# Gallus gallus DNA mismatch repair protein MLH1 (MLH1)

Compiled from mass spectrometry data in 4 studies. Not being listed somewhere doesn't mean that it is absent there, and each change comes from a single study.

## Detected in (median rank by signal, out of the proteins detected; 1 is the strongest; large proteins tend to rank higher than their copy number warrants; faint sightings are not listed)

• DT40 cells [rank 2400 of 6100 (1 study)]
• bursa of Fabricius (Gallus gallus with Reticuloendotheliosis virus) [rank 2400 of 5600 (1 study)]

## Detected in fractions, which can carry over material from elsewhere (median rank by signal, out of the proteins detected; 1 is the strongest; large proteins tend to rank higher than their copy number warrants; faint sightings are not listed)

• DT40 cells, chromatin [rank 800 of 4200 (1 study)]

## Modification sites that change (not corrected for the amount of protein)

• S465 phosphorylation (A0A1D5P146): 4 h incubation at 37.8 °C vs diapause [chicken embryos (blastoderm)]: 1.4× higher (n=3)